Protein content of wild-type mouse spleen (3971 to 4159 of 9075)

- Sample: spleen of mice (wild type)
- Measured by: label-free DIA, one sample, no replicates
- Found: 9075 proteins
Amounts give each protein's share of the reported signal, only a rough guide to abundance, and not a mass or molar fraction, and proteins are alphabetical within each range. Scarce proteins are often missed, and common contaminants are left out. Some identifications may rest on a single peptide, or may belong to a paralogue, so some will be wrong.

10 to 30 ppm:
- Abhd12 Lysophosphatidylserine lipase ABHD12
- Acot2 Acyl-coenzyme A thioesterase 2, mitochondrial
- Actn2 Alpha-actinin-2
- Adi1 Acireductone dioxygenase
- Adprhl1 Inactive ADP-ribosyltransferase ARH2
- Afap1l2 Actin filament-associated protein 1-like 2
- Alkbh8 tRNA (carboxymethyluridine(34)-5-O)-methyltransferase ALKBH8
- Anapc2 Anaphase-promoting complex subunit 2
- Araf Serine/threonine-protein kinase A-Raf
- As3mt Arsenite methyltransferase
- Atg16l1 Autophagy-related protein 16-1
- Atp6v0a2 V-type proton ATPase 116 kDa subunit a 2
- Atp8a1 Phospholipid-transporting ATPase IA
- Bag3 BAG family molecular chaperone regulator 3
- Bcl11a BCL11 transcription factor A
- Bhmt2 S-methylmethionine--homocysteine S-methyltransferase BHMT2
- Borcs5 BLOC-1-related complex subunit 5
- C1d Nuclear nucleic acid-binding protein C1D
- C8orf33 UPF0488 protein C8orf33 homolog
- Ca13 Carbonic anhydrase 13
- Camk2g Calcium/calmodulin-dependent protein kinase type II subunit gamma
- Cbr4 3-oxoacyl-[acyl-carrier-protein] reductase
- Ccdc102a Coiled-coil domain-containing protein 102A
- Ccdc12 Coiled-coil domain-containing protein 12
- Cd200 OX-2 membrane glycoprotein
- Cda Cytidine deaminase
- Cenpq Centromere protein Q
- Cep57l1 Centrosomal protein CEP57L1
- Chdh Choline dehydrogenase, mitochondrial
- Cldn13 Claudin-13
- Cmas N-acylneuraminate cytidylyltransferase
- Cops7b COP9 signalosome complex subunit 7b
- Crat Carnitine O-acetyltransferase
- Crk Adapter molecule crk
- Csnk1d Casein kinase I isoform delta
- Cwc27 Spliceosome-associated protein CWC27 homolog
- Cyb5r1 NADH-cytochrome b5 reductase 1
- Dbt Lipoamide acyltransferase component of branched-chain alpha-keto acid dehydrogenase complex, mitochondrial
- Dctn4 Dynactin subunit 4
- Ddx51 ATP-dependent RNA helicase DDX51
- Dicer1 Endoribonuclease Dicer
- Dop1b Protein DOP1B
- Dxo Decapping and exoribonuclease protein
- Emc10 ER membrane protein complex subunit 10
- Emilin1 EMILIN-1
- Epdr1 Mammalian ependymin-related protein 1
- Erg28 Ergosterol biosynthetic protein 28 homolog
- Exoc2 Exocyst complex component 2
- F2rl3 Proteinase-activated receptor 4
- Fabp7 Fatty acid-binding protein, brain
- Fadd FAS-associated death domain protein
- Fam234b Protein FAM234B
- Fanci Fanconi anemia group I protein homolog
- Fbln1 Fibulin-1
- Fli1 Friend leukemia integration 1 transcription factor
- Flot1 Flotillin-1
- Fnbp4 Formin-binding protein 4
- Foxk2 Forkhead box protein K2
- Fra10ac1 Protein FRA10AC1 homolog
- Glul Glutamine synthetase
- Gnaq Guanine nucleotide-binding protein G(q) subunit alpha
- Gnpnat1 Glucosamine 6-phosphate N-acetyltransferase
- Grap2 GRB2-related adaptor protein 2
- Grcc10 Protein C10
- Grk6 G protein-coupled receptor kinase 6
- Gstm1 Glutathione S-transferase Mu 1
- Gtf2h4 General transcription factor IIH subunit 4
- H2-T23 H-2 class I histocompatibility antigen, D-37 alpha chain
- Hectd3 E3 ubiquitin-protein ligase HECTD3
- Hs1bp3 HCLS1-binding protein 3
- Hsd11b1 11-beta-hydroxysteroid dehydrogenase 1
- Hycc1 Hyccin
- Il17ra Interleukin-17 receptor A
- Ing4 Inhibitor of growth protein 4
- Ints12 Integrator complex subunit 12
- Kcnn4 Intermediate conductance calcium-activated potassium channel protein 4
- Kif20b Kinesin-like protein KIF20B
- Kifbp KIF-binding protein
- Klb Beta-klotho
- L1cam Neural cell adhesion molecule L1
- Ldlrap1 Low density lipoprotein receptor adapter protein 1
- Lin9 Protein lin-9 homolog
- Lipe Hormone-sensitive lipase
- Lmcd1 LIM and cysteine-rich domains protein 1
- Mak16 Protein MAK16 homolog
- Mbd4 Methyl-CpG-binding domain protein 4
- Mea1 Male-enhanced antigen 1
- Mesd LRP chaperone MESD
- Mfge8 Lactadherin
- Mov10 Putative helicase MOV-10
- Mphosph6 M-phase phosphoprotein 6
- Mrpl10 Large ribosomal subunit protein uL10m
- Mrpl2 Large ribosomal subunit protein uL2m
- Mrpl58 Large ribosomal subunit protein mL62
- Mylk3 Myosin light chain kinase 3
- Naa20 N-alpha-acetyltransferase 20
- Naa35 N-alpha-acetyltransferase 35, NatC auxiliary subunit
- Ncln BOS complex subunit NCLN
- Ndufaf2 NADH dehydrogenase [ubiquinone] 1 alpha subcomplex assembly factor 2
- Nelfe Negative elongation factor E
- Nfic Nuclear factor 1 C-type
- Nmt2 Glycylpeptide N-tetradecanoyltransferase 2
- Nt5dc3 5'-nucleotidase domain-containing protein 3
- Nudt19 Acyl-coenzyme A diphosphatase NUDT19
- Orc4 Origin recognition complex subunit 4
- Parp14 Protein mono-ADP-ribosyltransferase PARP14
- Pcif1 mRNA (2'-O-methyladenosine-N(6)-)-methyltransferase
- Pcyox1l Prenylcysteine oxidase 1-like
- Pdia5 Protein disulfide-isomerase A5
- Pdpk1 3-phosphoinositide-dependent protein kinase 1
- Pheta2 Sesquipedalian-2
- Phf10 PHD finger protein 10
- Phospho2 Pyridoxal phosphate phosphatase PHOSPHO2
- Pigr Polymeric immunoglobulin receptor
- Pik3cb Phosphatidylinositol 4,5-bisphosphate 3-kinase catalytic subunit beta isoform
- Pir Pirin
- Plcb3 1-phosphatidylinositol 4,5-bisphosphate phosphodiesterase beta-3
- Ppp1r12b Protein phosphatase 1 regulatory subunit 12B
- Psmc3ip Homologous-pairing protein 2 homolog
- Ptcd2 Pentatricopeptide repeat-containing protein 2, mitochondrial
- Raf1 RAF proto-oncogene serine/threonine-protein kinase
- Rap2b Ras-related protein Rap-2b
- Rasa3 Ras GTPase-activating protein 3
- Rasal1 RasGAP-activating-like protein 1
- Rb1 Retinoblastoma-associated protein
- Rbbp6 E3 ubiquitin-protein ligase RBBP6
- Rbm5 RNA-binding protein 5
- Rcn3 Reticulocalbin-3
- Rfc1 Replication factor C subunit 1
- Rftn1 Raftlin
- Rhod Rho-related GTP-binding protein RhoD
- Rhot1 Mitochondrial Rho GTPase 1
- Riok1 Serine/threonine-protein kinase RIO1
- Rnf126 E3 ubiquitin-protein ligase RNF126
- Rnf25 E3 ubiquitin-protein ligase RNF25
- Rpap3 RNA polymerase II-associated protein 3
- Rragc Ras-related GTP-binding protein C
- Rrp1b Ribosomal RNA processing protein 1 homolog B
- Rtn3 Reticulon-3
- Rtn4ip1 NAD(P)H oxidoreductase RTN4IP1, mitochondrial
- Sbno2 Protein strawberry notch homolog 2
- Sco2 Protein SCO2 homolog, mitochondrial
- Scrib Protein scribble homolog
- Selenoh Selenoprotein H
- Septin4 Septin-4
- Serpine2 Glia-derived nexin
- Serping1 Plasma protease C1 inhibitor
- Setd1a Histone-lysine N-methyltransferase SETD1A
- Sfxn3 Sideroflexin-3
- Sh2d4a SH2 domain-containing protein 4A
- Shq1 Protein SHQ1 homolog
- Slc2a1 Solute carrier family 2, facilitated glucose transporter member 1
- Smg8 Nonsense-mediated mRNA decay factor SMG8
- Smyd5 Protein-lysine N-trimethyltransferase SMYD5
- Sncg Gamma-synuclein
- Spc25 Kinetochore protein Spc25
- Sppl2b Signal peptide peptidase-like 2B
- Srd5a3 Polyprenal reductase
- Srek1 Splicing regulatory glutamine/lysine-rich protein 1
- St3gal5 Lactosylceramide alpha-2,3-sialyltransferase
- Stag1 Cohesin subunit SA-1
- Sytl4 Synaptotagmin-like protein 4
- Tgfbr1 TGF-beta receptor type-1
- Thoc7 THO complex subunit 7 homolog
- Tifa TRAF-interacting protein with FHA domain-containing protein A
- Tle1 Transducin-like enhancer protein 1
- Tle3 Transducin-like enhancer protein 3
- Tma16 Translation machinery-associated protein 16
- Tmem126a Transmembrane protein 126A
- Tnfrsf14 Tumor necrosis factor receptor superfamily member 14
- Tnnc2 Troponin C, skeletal muscle
- Tpp1 Tripeptidyl-peptidase 1
- Tradd Tumor necrosis factor receptor type 1-associated DEATH domain protein
- Traf3ip3 TRAF3-interacting JNK-activating modulator
- Trappc11 Trafficking protein particle complex subunit 11
- Ttc5 Tetratricopeptide repeat protein 5
- Uba5 Ubiquitin-like modifier-activating enzyme 5
- Ube2f NEDD8-conjugating enzyme UBE2F
- Ufd1 Ubiquitin recognition factor in ER-associated degradation protein 1
- Ufl1 E3 UFM1-protein ligase 1
- Unc45a Protein unc-45 homolog A
- Uqcc5 Ubiquinol-cytochrome c reductase complex assembly factor 5
- Usp19 Ubiquitin carboxyl-terminal hydrolase 19
- Vps26c Vacuolar protein sorting-associated protein 26C
- Vrk3 Serine/threonine-protein kinase VRK3
- Wdr3 WD repeat-containing protein 3
- Wdr45b WD repeat domain phosphoinositide-interacting protein 3
- Ylpm1 YLP motif-containing protein 1
- Zdhhc18 Palmitoyltransferase ZDHHC18